# Left ventricle proteome of young female control C57BL/6JArc mice (rows 1–241 of 5322)

Left ventricles were taken from young female C57BL/6JArc mice, four months old at the start of a ten-week study, that served as untreated controls in a mouse polypharmacy study. The ventricles were perfused, snap-frozen and powdered, then their proteins were extracted in SDS, digested with trypsin and measured by data-independent label-free mass spectrometry.

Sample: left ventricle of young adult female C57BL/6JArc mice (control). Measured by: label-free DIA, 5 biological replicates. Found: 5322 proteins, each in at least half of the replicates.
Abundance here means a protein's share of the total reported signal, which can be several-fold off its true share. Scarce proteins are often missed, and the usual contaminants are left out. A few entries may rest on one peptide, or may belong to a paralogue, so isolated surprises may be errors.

Rank	Gene	Protein	Abundance (%)
1	Myh6	Myosin-6	2.8
2	Atp5f1b	ATP synthase F(1) complex catalytic subunit beta, mitochondrial	1.8
3	Myl3	Myosin light chain 3	1.3
4	Mdh2	Malate dehydrogenase, mitochondrial	1.2
5	Mdh1	Malate dehydrogenase, cytoplasmic	1.2
6	Atp5f1a	ATP synthase F(1) complex subunit alpha, mitochondrial	1.2
7	Myl2	Myosin regulatory light chain 2, ventricular/cardiac muscle isoform	1.2
8	Aco2	Aconitate hydratase, mitochondrial	1.1
9	Acta1	Actin, alpha skeletal muscle	1.1
10	Acaa2	3-ketoacyl-CoA thiolase, mitochondrial	1.1
11	Cs	Citrate synthase, mitochondrial	1
12	Hadhb	Trifunctional enzyme subunit beta, mitochondrial	1
13	Slc25a4	ADP/ATP translocase 1	1
14	Cox4i1	Cytochrome c oxidase subunit 4 isoform 1, mitochondrial	0.98
15	Ckmt2	Creatine kinase S-type, mitochondrial	0.91
16	Mybpc3	Myosin-binding protein C, cardiac-type	0.89
17	Atp2a2	Sarcoplasmic/endoplasmic reticulum calcium ATPase 2	0.85
18	Acadm	Medium-chain specific acyl-CoA dehydrogenase, mitochondrial	0.81
19	Acadl	Long-chain specific acyl-CoA dehydrogenase, mitochondrial	0.73
20	Ndufa4	Cytochrome c oxidase subunit NDUFA4	0.73
21	Hba	Hemoglobin subunit alpha	0.7
22	Tnnt2	Troponin T, cardiac muscle	0.68
23	Got2	Aspartate aminotransferase, mitochondrial	0.68
24	Uqcrfs1	Cytochrome b-c1 complex subunit Rieske, mitochondrial	0.65
25	Hbb-b1	Hemoglobin subunit beta-1	0.62
26	Tpm1	Tropomyosin alpha-1 chain	0.61
27	Mtco2	Cytochrome c oxidase subunit 2	0.6
28	Etfb	Electron transfer flavoprotein subunit beta	0.58
29	Cox5b	Cytochrome c oxidase subunit 5B, mitochondrial	0.58
30	Ldhb	L-lactate dehydrogenase B chain	0.55
31	Atp5po	ATP synthase peripheral stalk subunit OSCP, mitochondrial	0.51
32	Pdhb	Pyruvate dehydrogenase E1 component subunit beta, mitochondrial	0.51
33	Idh2	Isocitrate dehydrogenase [NADP], mitochondrial	0.51
34	Slc25a3	Solute carrier family 25 member 3	0.51
35	Uqcrc2	Cytochrome b-c1 complex subunit 2, mitochondrial	0.51
36	Aldoa	Fructose-bisphosphate aldolase A	0.51
37	Actn2	Alpha-actinin-2	0.5
38	Ndufs1	NADH-ubiquinone oxidoreductase 75 kDa subunit, mitochondrial	0.5
39	Cryab	Alpha-crystallin B chain	0.49
40	Hadha	Trifunctional enzyme subunit alpha, mitochondrial	0.49
41	Vdac1	Non-selective voltage-gated ion channel VDAC1	0.49
42	Atp5pb	ATP synthase peripheral stalk subunit b, mitochondrial	0.48
43	Eef1a2	Elongation factor 1-alpha 2	0.46
44	Got1	Aspartate aminotransferase, cytoplasmic	0.45
45	Mb	Myoglobin	0.45
46	Etfa	Electron transfer flavoprotein subunit alpha, mitochondrial	0.44
47	Sdha	Succinate dehydrogenase [ubiquinone] flavoprotein subunit, mitochondrial	0.44
48	Des	Desmin	0.44
49	Atp5f1c	ATP synthase F(1) complex subunit gamma, mitochondrial	0.43
50	Eno3	Beta-enolase	0.43
51	Hadh	Hydroxyacyl-coenzyme A dehydrogenase, mitochondrial	0.42
52	Ogdh	2-oxoglutarate dehydrogenase complex component E1	0.42
53	Ckm	Creatine kinase M-type	0.42
54	Fabp4	Fatty acid-binding protein, adipocyte	0.42
55	Srl	Sarcalumenin	0.42
56	Fabp3	Fatty acid-binding protein, heart	0.41
57	Gapdh	Glyceraldehyde-3-phosphate dehydrogenase	0.41
58	Cox6b1	Cytochrome c oxidase subunit 6B1	0.4
59	Uqcrc1	Cytochrome b-c1 complex subunit 1, mitochondrial	0.39
60	Pdha1	Pyruvate dehydrogenase E1 component subunit alpha, somatic form, mitochondrial	0.39
61	Atp5pd	ATP synthase peripheral stalk subunit d, mitochondrial	0.38
62	Atp5mg	ATP synthase F(0) complex subunit g, mitochondrial	0.37
63	Sod2	Superoxide dismutase [Mn], mitochondrial	0.36
64	Pgam2	Phosphoglycerate mutase 2	0.35
65	Slc25a11	Mitochondrial 2-oxoglutarate/malate carrier protein	0.34
66	Pkm	Pyruvate kinase PKM	0.34
67	Vdac2	Non-selective voltage-gated ion channel VDAC2	0.34
68	Ldb3	LIM domain-binding protein 3	0.34
69	Nipsnap2	Protein NipSnap homolog 2	0.34
70	Cox6c	Cytochrome c oxidase subunit 6C	0.34
71	H2bc9/H2bc4	Histone H2B type 1-H	0.34
72	Idh3a	Isocitrate dehydrogenase [NAD] subunit alpha, mitochondrial	0.33
73	Uqcrq	Cytochrome b-c1 complex subunit 8	0.33
74	Suclg1	Succinate--CoA ligase [ADP/GDP-forming] subunit alpha, mitochondrial	0.33
75	Atp5me	ATP synthase F(0) complex subunit e, mitochondrial	0.32
76	H4c1	Histone H4	0.32
77	H2ax	Histone H2AX	0.32
78	Sucla2	Succinate--CoA ligase [ADP-forming] subunit beta, mitochondrial	0.32
79	Decr1	2,4-dienoyl-CoA reductase [(3E)-enoyl-CoA-producing], mitochondrial	0.31
80	Atp1b1	Sodium/potassium-transporting ATPase subunit beta-1	0.31
81	Etfdh	Electron transfer flavoprotein-ubiquinone oxidoreductase, mitochondrial	0.31
82	Ndufb10	NADH dehydrogenase [ubiquinone] 1 beta subcomplex subunit 10	0.31
83	Dlat	Dihydrolipoyllysine-residue acetyltransferase component of pyruvate dehydrogenase complex, mitochondrial	0.3
84	Acat1	Acetyl-CoA acetyltransferase, mitochondrial	0.3
85	Dld	Dihydrolipoyl dehydrogenase, mitochondrial	0.3
86	Ndufa2	NADH dehydrogenase [ubiquinone] 1 alpha subcomplex subunit 2	0.3
87	Ndufs2	NADH dehydrogenase [ubiquinone] iron-sulfur protein 2, mitochondrial	0.3
88	Acadvl	Very long-chain specific acyl-CoA dehydrogenase, mitochondrial	0.3
89	Fh	Fumarate hydratase, mitochondrial	0.29
90	Ldha	L-lactate dehydrogenase A chain	0.28
91	Dlst	Dihydrolipoyllysine-residue succinyltransferase component of 2-oxoglutarate dehydrogenase complex, mitochondrial	0.28
92	Oxct1	Succinyl-CoA:3-ketoacid coenzyme A transferase 1, mitochondrial	0.28
93	Myh4	Myosin-4	0.27
94	H3-5/H3-3a	Histone H3.3C	0.27
95	H1-2	Histone H1.2	0.27
96	Tnni3	Troponin I, cardiac muscle	0.26
97	Cyc1	Cytochrome c1, heme protein, mitochondrial	0.26
98	Prdx5	Peroxiredoxin-5, mitochondrial	0.26
99	Ttn	Titin	0.26
100	Sdhb	Succinate dehydrogenase [ubiquinone] iron-sulfur subunit, mitochondrial	0.26
101	Ndufs8	NADH dehydrogenase [ubiquinone] iron-sulfur protein 8, mitochondrial	0.25
102	Tuba4a	Tubulin alpha-4A chain	0.25
103	Uqcrb	Cytochrome b-c1 complex subunit 7	0.25
104	Cox7a1	Cytochrome c oxidase subunit 7A1, mitochondrial	0.25
105	Pygm	Glycogen phosphorylase, muscle form	0.25
106	Acot13	Acyl-coenzyme A thioesterase 13	0.25
107	Hspd1	60 kDa heat shock protein, mitochondrial	0.24
108	Ndufv1	NADH dehydrogenase [ubiquinone] flavoprotein 1, mitochondrial	0.24
109	Tnnc1	Troponin C, slow skeletal and cardiac muscles	0.24
110	Ndufb8	NADH dehydrogenase [ubiquinone] 1 beta subcomplex subunit 8, mitochondrial	0.24
111	Hspa8	Heat shock cognate 71 kDa protein	0.23
112	Acads	Short-chain specific acyl-CoA dehydrogenase, mitochondrial	0.23
113	Nme2	Nucleoside diphosphate kinase B	0.23
114	Ndufv2	NADH dehydrogenase [ubiquinone] flavoprotein 2, mitochondrial	0.23
115	Ndufa7	NADH dehydrogenase [ubiquinone] 1 alpha subcomplex subunit 7	0.23
116	Uqcr10	Cytochrome b-c1 complex subunit 9	0.22
117	Tubb4b	Tubulin beta-4B chain	0.22
118	Eci1	Enoyl-CoA delta isomerase 1, mitochondrial	0.22
119	Csrp3	Cysteine and glycine-rich protein 3	0.21
120	Hspa9	Stress-70 protein, mitochondrial	0.21
121	Ivd	Isovaleryl-CoA dehydrogenase, mitochondrial	0.2
122	Ech1	Delta(3,5)-Delta(2,4)-dienoyl-CoA isomerase, mitochondrial	0.19
123	Rps27a	Ubiquitin-ribosomal protein eS31 fusion protein	0.19
124	Ndufs4	NADH dehydrogenase [ubiquinone] iron-sulfur protein 4, mitochondrial	0.19
125	H1-4	Histone H1.4	0.19
126	Echs1	Enoyl-CoA hydratase, mitochondrial	0.19
127	Hspe1	10 kDa heat shock protein, mitochondrial	0.18
128	Tpi1	Triosephosphate isomerase	0.18
129	Ndufa3	NADH dehydrogenase [ubiquinone] 1 alpha subcomplex subunit 3	0.18
130	Ndufb2	NADH dehydrogenase [ubiquinone] 1 beta subcomplex subunit 2, mitochondrial	0.18
131	Sod1	Superoxide dismutase [Cu-Zn]	0.18
132	Acsl1	Long-chain-fatty-acid--CoA ligase 1	0.18
133	Immt	MICOS complex subunit Mic60	0.17
134	Gatd3	Glutamine amidotransferase-like class 1 domain-containing protein 3, mitochondrial	0.17
135	Apoa1	Apolipoprotein A-I	0.17
136	Myom1	Myomesin-1	0.17
137	Ndufb5	NADH dehydrogenase [ubiquinone] 1 beta subcomplex subunit 5, mitochondrial	0.17
138	Ndufa10	NADH dehydrogenase [ubiquinone] 1 alpha subcomplex subunit 10, mitochondrial	0.17
139	Crip2	Cysteine-rich protein 2	0.16
140	Ndufa12	NADH dehydrogenase [ubiquinone] 1 alpha subcomplex subunit 12	0.16
141	Prdx1	Peroxiredoxin-1	0.16
142	Pdlim5	PDZ and LIM domain protein 5	0.16
143	Cpt1b	Carnitine O-palmitoyltransferase 1, muscle isoform	0.16
144	Hsp90ab1	Heat shock protein HSP 90-beta	0.16
145	Acot2	Acyl-coenzyme A thioesterase 2, mitochondrial	0.15
146	Ndufa9	NADH dehydrogenase [ubiquinone] 1 alpha subcomplex subunit 9, mitochondrial	0.15
147	Ndufb11	NADH dehydrogenase [ubiquinone] 1 beta subcomplex subunit 11, mitochondrial	0.15
148	Tufm	Elongation factor Tu, mitochondrial	0.15
149	Pgk1	Phosphoglycerate kinase 1	0.15
150	Atp1a1	Sodium/potassium-transporting ATPase subunit alpha-1	0.15
151	Cycs	Cytochrome c, somatic	0.15
152	Ak1	Adenylate kinase isoenzyme 1	0.15
153	Pln	Phospholamban	0.15
154	Ndufb3	NADH dehydrogenase [ubiquinone] 1 beta subcomplex subunit 3	0.15
155	Gpi	Glucose-6-phosphate isomerase	0.14
156	Idh3g	Isocitrate dehydrogenase [NAD] subunit gamma 1, mitochondrial	0.14
157	Aldh6a1	Methylmalonate-semialdehyde/malonate-semialdehyde dehydrogenase [acylating], mitochondrial	0.14
158	Ndufs3	NADH dehydrogenase [ubiquinone] iron-sulfur protein 3, mitochondrial	0.14
159	Slc25a5	ADP/ATP translocase 2	0.14
160	Atp5f1e	ATP synthase F(1) complex subunit epsilon, mitochondrial	0.14
161	Vdac3	Non-selective voltage-gated ion channel VDAC3	0.14
162	Mtatp8	ATP synthase F(0) complex subunit 8	0.14
163	Cox5a	Cytochrome c oxidase subunit 5A, mitochondrial	0.14
164	Slc25a12	Electrogenic aspartate/glutamate antiporter SLC25A12, mitochondrial	0.14
165	Myoz2	Myozenin-2	0.14
166	Myl6	Myosin light polypeptide 6	0.14
167	Ndufc2	NADH dehydrogenase [ubiquinone] 1 subunit C2	0.13
168	Trap1	Heat shock protein 75 kDa, mitochondrial	0.13
169	Tf	Serotransferrin	0.13
170	Cox7b	Cytochrome c oxidase subunit 7B, mitochondrial	0.13
171	Akr1b1	Aldo-keto reductase family 1 member B1	0.13
172	Prdx3	Thioredoxin-dependent peroxide reductase, mitochondrial	0.13
173	Pebp1	Phosphatidylethanolamine-binding protein 1	0.13
174	Ndufb4	NADH dehydrogenase [ubiquinone] 1 beta subcomplex subunit 4	0.13
175	Gstm1	Glutathione S-transferase Mu 1	0.13
176	Gatad1	GATA zinc finger domain-containing protein 1	0.13
177	Ppia	Peptidyl-prolyl cis-trans isomerase A	0.13
178	Mif	Macrophage migration inhibitory factor	0.12
179	Serpina1d	Alpha-1-antitrypsin 1-4	0.12
180	Atp5mc1	ATP synthase F(0) complex subunit C1, mitochondrial	0.12
181	Ndrg2	Protein NDRG2	0.12
182	Cpt2	Carnitine O-palmitoyltransferase 2, mitochondrial	0.12
183	Cd36	Platelet glycoprotein 4	0.12
184	Mpc2	Mitochondrial pyruvate carrier 2	0.12
185	Ndufb6	NADH dehydrogenase [ubiquinone] 1 beta subcomplex subunit 6	0.12
186	Prdx2	Peroxiredoxin-2	0.12
187	Hspb6	Heat shock protein beta-6	0.11
188	Auh	Methylglutaconyl-CoA hydratase, mitochondrial	0.11
189	Ndufa13	NADH dehydrogenase [ubiquinone] 1 alpha subcomplex subunit 13	0.11
190	Hspb1	Heat shock protein beta-1	0.11
191	Park7	Parkinson disease protein 7 homolog	0.1
192	Slc25a20	Mitochondrial carnitine/acylcarnitine carrier protein	0.1
193	Actb/Actg1	Actin, cytoplasmic 1	0.1
194	Apoo	MICOS complex subunit Mic26	0.1
195	Eno1	Alpha-enolase	0.1
196	Ndufs7	NADH dehydrogenase [ubiquinone] iron-sulfur protein 7, mitochondrial	0.1
197	Ndufb7	NADH dehydrogenase [ubiquinone] 1 beta subcomplex subunit 7	0.099
198	Hsd17b10	3-hydroxyacyl-CoA dehydrogenase type-2	0.099
199	Casq2	Calsequestrin-2	0.097
200	Ndufa8	NADH dehydrogenase [ubiquinone] 1 alpha subcomplex subunit 8	0.097
201	Coq9	Ubiquinone biosynthesis protein COQ9, mitochondrial	0.096
202	Acss1	Acetyl-coenzyme A synthetase 2-like, mitochondrial	0.096
203	Eef2	Elongation factor 2	0.095
204	Hint1	Adenosine 5'-monophosphoramidase HINT1	0.094
205	Ces1d	Carboxylesterase 1D	0.094
206	Ppif	Peptidyl-prolyl cis-trans isomerase F, mitochondrial	0.093
207	Bcat2	Branched-chain-amino-acid aminotransferase, mitochondrial	0.092
208	Chchd3	MICOS complex subunit Mic19	0.092
209	Phb1	Prohibitin 1	0.091
210	Cisd1	CDGSH iron-sulfur domain-containing protein 1	0.091
211	Macrod1	ADP-ribose glycohydrolase MACROD1	0.091
212	Pfkm	ATP-dependent 6-phosphofructokinase, muscle type	0.09
213	Mpc1	Mitochondrial pyruvate carrier 1	0.087
214	Gstk1	Glutathione S-transferase kappa 1	0.086
215	Pygb	Glycogen phosphorylase, brain form	0.084
216	Aldh2	Aldehyde dehydrogenase, mitochondrial	0.083
217	Crat	Carnitine O-acetyltransferase	0.082
218	Mtfp1	Mitochondrial fission process protein 1	0.082
219	Samm50	Sorting and assembly machinery component 50 homolog	0.081
220	Ywhae	14-3-3 protein epsilon	0.081
221	Adprhl1	Inactive ADP-ribosyltransferase ARH2	0.079
222	Ndufa5	NADH dehydrogenase [ubiquinone] 1 alpha subcomplex subunit 5	0.079
223	Txn	Thioredoxin	0.078
224	Aifm1	Apoptosis-inducing factor 1, mitochondrial	0.077
225	Acad10	Acyl-CoA dehydrogenase family member 10	0.077
226	Cox6a2	Cytochrome c oxidase subunit 6A2, mitochondrial	0.077
227	Ndufb9	NADH dehydrogenase [ubiquinone] 1 beta subcomplex subunit 9	0.077
228	Prdx4	Peroxiredoxin-4	0.077
229	Uqcrh	Cytochrome b-c1 complex subunit 6, mitochondrial	0.077
230	Ndufs6	NADH dehydrogenase [ubiquinone] iron-sulfur protein 6, mitochondrial	0.075
231	Ndufv3	NADH dehydrogenase [ubiquinone] flavoprotein 3, mitochondrial	0.075
232	Bsg	Basigin	0.075
233	Cfl2	Cofilin-2	0.074
234	Vim	Vimentin	0.074
235	Rab15	Ras-related protein Rab-15	0.074
236	Atp5mf	ATP synthase F(0) complex subunit f, mitochondrial	0.073
237	H1-0	Histone H1.0	0.073
238	Ddt	D-dopachrome decarboxylase	0.073
239	Pgm1	Phosphoglucomutase-1	0.072
240	Atp5if1	ATPase inhibitor, mitochondrial	0.072
241	Bdh1	D-beta-hydroxybutyrate dehydrogenase, mitochondrial	0.071

The most abundant proteins are the cardiac contractile apparatus (Myh6, Myl3, Myl2, Mybpc3, Tnnt2) and mitochondrial oxidative metabolism: ATP synthase, the citric acid cycle and fatty acid beta-oxidation. This fits the heart's heavy reliance on fatty acid oxidation. Haemoglobin chains rank high, so blood left in the tissue contributes to the list despite perfusion.